== Nln (Neurolysin, mitochondrial), Mus musculus (entries 1 to 175 of 351) ==

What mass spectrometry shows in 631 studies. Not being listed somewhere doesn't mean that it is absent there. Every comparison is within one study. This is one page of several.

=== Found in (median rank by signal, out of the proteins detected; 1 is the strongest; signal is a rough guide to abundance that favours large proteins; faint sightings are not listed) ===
  late 2-cell embryo | rank 390 of 5200 (2 studies, 310 to 470)
  cortical cultures | rank 370 of 4200 (1 study)
  late 1-cell embryo | rank 430 of 5200 (2 studies, 350 to 520)
  ML-1 cells | rank 510 of 7000 (1 study)
  cortical cultures (Mus musculus with Human alphaherpesvirus 1) | rank 410 of 4100 (1 study)
  KP-1 cells | rank 410 of 3600 (1 study)
  MII oocytes | rank 500 of 5200 (3 studies, 360 to 630)
  mixed forebrain culture | rank 440 of 3300 (1 study)
  Paneth cells | rank 540 of 4600 (1 study)
  Paneth cells (Mus musculus with Salmonella enterica) | rank 540 of 4600 (1 study)
  spermatocytes | rank 680 of 7000 (1 study)
  mini-oocytes | rank 650 of 6000 (1 study)
  germinal vesicle oocytes | rank 520 of 3800 (2 studies, 270 to 760)
  KPK cells | rank 520 of 3700 (1 study)
  cortical astrocytes | rank 720 of 6500 (1 study)
  alveolar macrophages | rank 570 of 4000 (1 study)
  Y1 cells | rank 610 of 3400 (1 study)
  hippocampal neurons | rank 900 of 7300 (2 studies, 580 to 1200)
  oocytes | rank 570 of 2800 (6 studies, 470 to 810)
  cortical neurons (Mus musculus with West Nile virus) | rank 760 of 4800 (1 study)
  CLU177 cells | rank 720 of 4100 (1 study)
  morula | rank 570 of 2400 (4 studies, 490 to 760)
  spermatogonia | rank 900 of 5900 (2 studies, 820 to 990)
  LM3 cells | rank 900 of 5800 (1 study)
  hippocampal slice culture | rank 500 of 1800 (1 study)
  8-cell embryo | rank 520 of 1900 (4 studies, 480 to 700)
  C2C12 cells | rank 990 of 6100 (2 studies, 750 to 1200)
  spinal cord neural stem cells | rank 930 of 5400 (1 study)
  N9 microglia | rank 1000 of 6300 (1 study)
  cortical neurons | rank 900 of 4900 (9 studies, middle half 790 to 1200)
  4-cell embryo | rank 540 of 1700 (4 studies, 410 to 680)
  neural stem cells | rank 780 of 3600 (4 studies, 400 to 2700)
  gonadal white adipocytes | rank 1100 of 7600 (1 study)
  full-grown oocytes | rank 740 of 3200 (2 studies, 680 to 800)
  iKras PDAC cells | rank 940 of 5100 (1 study)
  cortico-hippocampal neurons | rank 810 of 3800 (1 study)
  visceral adipose tissue | rank 1100 of 6300 (2 studies, 740 to 1400)
  subcutaneous adipose tissue | rank 1000 of 6200 (2 studies, 770 to 1300)
  AML12 cells | rank 850 of 4100 (3 studies, 640 to 1700)
  LLC cells | rank 980 of 5500 (1 study)
  NCU10K cells | rank 810 of 3600 (1 study)
  colon epithelium (Mus musculus with Citrobacter rodentium) | rank 1100 of 6300 (1 study)
  gonadal adipose tissue | rank 1100 of 6400 (1 study)
  diaphragm | rank 1100 of 6100 (1 study)
  orthotopic ovarian tumor | rank 430 of 930 (1 study)
  oocytes and preimplantation embryos | rank 730 of 2600 (1 study)
  Hepa 1-6 cells | rank 1300 of 7800 (1 study)
  NSC-34 cells | rank 1200 of 6300 (1 study)
  1-cell embryo | rank 650 of 2000 (2 studies, 590 to 720)
  2-cell embryo | rank 640 of 1800 (2 studies, 540 to 730)
  embryo | rank 1100 of 5400 (2 studies, 420 to 1800)
  hepatoma cells | rank 1400 of 8600 (1 study)
  neuroblastoma tumor | rank 1400 of 8200 (2 studies, 1000 to 1700)
  colon epithelial cells | rank 1100 of 4700 (5 studies, 940 to 1700)
  fibroblasts | rank 1300 of 6400 (2 studies, 880 to 1600)
  Pfa1 embryonic fibroblasts | rank 690 of 1900 (1 study)
  epididymal white adipose tissue | rank 1100 of 4800 (5 studies, 930 to 1800)
  lung fibroblasts | rank 1400 of 7100 (1 study)
  kidney medullary cells | rank 1100 of 4200 (1 study)
  blastocyst | rank 1100 of 4300 (4 studies, 790 to 1300)
  reprogrammed hepatocytes | rank 1000 of 3800 (1 study)
  GT1-7 cells | rank 1000 of 3700 (1 study)
  BV-2 cells | rank 1300 of 6000 (5 studies, 800 to 1600)
  primary myoblasts | rank 1200 of 5000 (2 studies, 970 to 1400)
  muscle satellite cells | rank 880 of 2700 (1 study)
  skin fibroblasts | rank 1200 of 5400 (1 study)
  embryo head | rank 1500 of 7400 (1 study)
  primary neurons | rank 1600 of 9200 (1 study)
  subcutaneous white adipose tissue | rank 1300 of 6100 (3 studies, 1200 to 2500)
  round spermatids | rank 1400 of 6100 (2 studies, 1100 to 1700)
  muscle stem cells | rank 1300 of 5900 (2 studies, 600 to 2100)
  gastruloids | rank 1200 of 5000 (1 study)
  small cell lung cancer cells | rank 1300 of 5700 (1 study)
  prefrontal cortex | rank 1300 of 5600 (4 studies, 980 to 1700)
  forebrain | rank 1600 of 7600 (1 study)
  nucleus accumbens | rank 1300 of 5400 (1 study)
  B16-F10 cells | rank 1500 of 7400 (1 study)
  metaphase II oocytes | rank 740 of 1600 (1 study)
  podocytes | rank 1600 of 7400 (1 study)
  testis | rank 1300 of 5200 (9 studies, middle half 1200 to 1500)
  spinal cord stem cell cultures | rank 1300 of 4900 (1 study)
  embryonic fibroblasts | rank 1300 of 5000 (25 studies, middle half 1200 to 1700)
  reticulocytes | rank 820 of 1900 (1 study)
  blood myeloid cells | rank 1400 of 6000 (1 study)
  sperm | rank 1200 of 4200 (3 studies, 920 to 1600)
  MPC3 cells | rank 960 of 2500 (1 study)
  NIH-3T3 cells | rank 1300 of 4900 (7 studies, 560 to 2700)
  Neuro-2a cells | rank 1600 of 6900 (3 studies)
  mIMCD-3 cells | rank 1400 of 5100 (2 studies, 1300 to 1500)
  lymph node fibroblastic reticular cells | rank 1000 of 2800 (1 study)
  hepatocytes | rank 1400 of 4900 (4 studies, 1000 to 1900)
  E0771 cells | rank 1500 of 6000 (1 study)
  thalamus | rank 1800 of 8800 (1 study)
  preosteoclasts | rank 1500 of 5600 (1 study)
  large intestine | rank 1700 of 7300 (1 study)
  astrocytes | rank 1600 of 6800 (2 studies, 1400 to 1800)
  midbrain | rank 1400 of 5100 (1 study)
  blood progenitor cells | rank 1800 of 8300 (1 study)
  cultured hippocampal neurons | rank 1400 of 4400 (1 study)
  Th17 cells | rank 1600 of 6000 (1 study)
  bone marrow-derived macrophages | rank 1400 of 5100 (11 studies, middle half 1100 to 2200)
  lung adenocarcinoma cells | rank 1500 of 5500 (1 study)
  C2C12 myoblasts | rank 840 of 1700 (1 study)
  small intestine | rank 1600 of 6000 (2 studies, 1500 to 1700)
  striatum | rank 1600 of 5700 (7 studies, 1200 to 2600)
  macrophages | rank 1500 of 5500 (2 studies)
  intestinal organoids | rank 1500 of 5300 (2 studies, 1300 to 1700)
  gastric epithelial cells | rank 1400 of 4400 (1 study)
  pancreatic epithelial cells | rank 1500 of 5400 (1 study)
  soleus muscle | rank 1500 of 4800 (5 studies, 1200 to 1900)
  kidney tubules | rank 1700 of 6100 (2 studies, 1500 to 1800)
  embryonic stem cells | rank 1500 of 5000 (25 studies, middle half 1200 to 1800)
  tenocytes | rank 1700 of 6200 (1 study)
  spinal cord macrophages | rank 2000 of 8400 (1 study)
  splenic red pulp macrophages | rank 1700 of 6400 (1 study)
  skeletal muscle fibers | rank 930 of 1800 (1 study)
  submandibular gland | rank 1300 of 3900 (1 study)
  gonadal white adipose tissue | rank 700 of 1000 (1 study)
  cerebral cortex | rank 1600 of 5600 (12 studies, middle half 1100 to 2000)
  3T3-L1 adipocytes | rank 1200 of 3000 (1 study)
  kidney | rank 1600 of 5200 (23 studies, middle half 1400 to 1900)
  B cells | rank 1800 of 6800 (2 studies, 900 to 2700)
  MEF cells | rank 1600 of 5100 (1 study)
  Pfa1 cells | rank 1400 of 4100 (1 study)
  olfactory bulb | rank 1300 of 3600 (3 studies, 1200 to 2400)
  bEnd.3 cells | rank 1600 of 5300 (2 studies, 1500 to 1700)
  CGR8 cells | rank 1700 of 6000 (1 study)
  cultured microglia | rank 1900 of 7000 (1 study)
  pericytes | rank 1600 of 5000 (1 study)
  anterior presomitic mesoderm | rank 2000 of 7500 (1 study)
  MH22a cells | rank 1800 of 6300 (1 study)
  intestinal epithelial cells | rank 2000 of 7300 (1 study)
  bone marrow-derived dendritic cells | rank 1300 of 2900 (2 studies)
  heart infarct border zone | rank 1300 of 2900 (1 study)
  pancreas | rank 2000 of 7400 (2 studies)
  tendon | rank 1300 of 3000 (2 studies, 630 to 2000)
  bone marrow inflammatory monocytes | rank 2000 of 6700 (1 study)
  immortalized macrophages | rank 1700 of 4900 (1 study)
  posterior presomitic mesoderm | rank 2100 of 7400 (1 study)
  brain | rank 1700 of 5000 (41 studies, middle half 1200 to 2000)
  Ba/F3 cells | rank 1800 of 5300 (2 studies, 1100 to 2400)
  IMG microglial cells | rank 2100 of 7700 (2 studies, 1900 to 2400)
  muscle | rank 1400 of 3500 (1 study)
  lens fiber cells | rank 1200 of 2300 (1 study)
  liver | rank 1700 of 5100 (78 studies, middle half 1300 to 2000)
  bone marrow | rank 1900 of 6200 (3 studies, 1700 to 3000)
  colon (Mus musculus with Citrobacter rodentium) | rank 1700 of 4700 (1 study)
  somites | rank 2100 of 7500 (1 study)
  lung tumor-derived cells | rank 1000 of 1800 (1 study)
  frontal cortex | rank 1800 of 5400 (2 studies, 1400 to 2300)
  preCFU-E bone marrow progenitors | rank 1700 of 4400 (1 study)
  bone marrow-derived dendritic cells (Mus musculus with Murine coronavirus) | rank 1300 of 2600 (1 study)
  hippocampus | rank 1700 of 4500 (35 studies, middle half 1300 to 2000)
  Hoxb8-derived macrophages | rank 1800 of 5100 (2 studies, 1600 to 2000)
  cortex | rank 1600 of 4200 (3 studies, 1200 to 1800)
  brown adipose tissue | rank 1700 of 4600 (9 studies, middle half 1400 to 1900)
  C2C12 myotubes | rank 1500 of 3700 (4 studies, 1100 to 2000)
  ventral tegmental area | rank 1500 of 3200 (1 study)
  peritoneal macrophages | rank 2100 of 6800 (1 study)
  heart left ventricle | rank 1800 of 4600 (4 studies, 1600 to 2300)
  sublingual gland | rank 1600 of 3900 (1 study)
  brainstem | rank 1500 of 3300 (1 study)
  retinal progenitor cells | rank 1800 of 4700 (1 study)
  B16 cells | rank 2000 of 5600 (1 study)
  ovary | rank 2200 of 6900 (2 studies, 2000 to 2400)
  liver sinusoidal endothelial cells | rank 2200 of 6500 (1 study)
  kidney (Mus musculus with Mouse kidney parvovirus) | rank 1200 of 2100 (1 study)
  hypothalamus | rank 2100 of 6200 (6 studies, 1800 to 2500)
  pluripotent stem cells | rank 2300 of 7000 (1 study)
  cardiomyocytes | rank 2100 of 5800 (2 studies, 1900 to 2200)
  cortical GFP-negative cells | rank 1700 of 3900 (2 studies, 1500 to 1900)
  activated B cells | rank 2400 of 7800 (2 studies, 2100 to 2700)
  corpus callosum | rank 2000 of 5100 (2 studies, 1900 to 2000)
  distal colon | rank 2100 of 6000 (1 study)
  spleen | rank 2200 of 6600 (11 studies, middle half 1900 to 3000)